# lnp-1, Endoplasmic reticulum junction formation protein lunapark-1 in Caenorhabditis elegans [Q17667]

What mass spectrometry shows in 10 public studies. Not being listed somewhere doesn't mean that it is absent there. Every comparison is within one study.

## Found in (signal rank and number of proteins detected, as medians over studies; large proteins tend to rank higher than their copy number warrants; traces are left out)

  whole body; no. 2800 of 5200 (4 studies, 1000 to 2900)
  L4 larva; no. 3300 of 6000 (1 study)
  young adult; no. 3200 of 5400 (1 study)
  whole organism; no. 3300 of 5300 (1 study)
  whole animal; no. 3500 of 5500 (2 studies, 3300 to 3600)

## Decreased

  whole L1 larvae of Caenorhabditis elegans (wild type N2) | UV-B (60 mJ/cm2, 6 h) vs mock treatment | 1.9-fold (n=5)

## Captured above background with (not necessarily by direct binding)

  streptavidin pull-downs of biotinylated proteins from whole L4/young adult Caenorhabditis elegans MP3 strain | SUTU-7::TurboID pull-down vs SEC-61.B TurboID control | 2.6-fold (n=3)
  streptavidin pull-downs of biotinylated proteins from whole L4/young adult Caenorhabditis elegans MP3 strain | SUTU-7::TurboID pull-down in maco-1 mutant vs SEC-61.B TurboID control | 2.8-fold (n=3)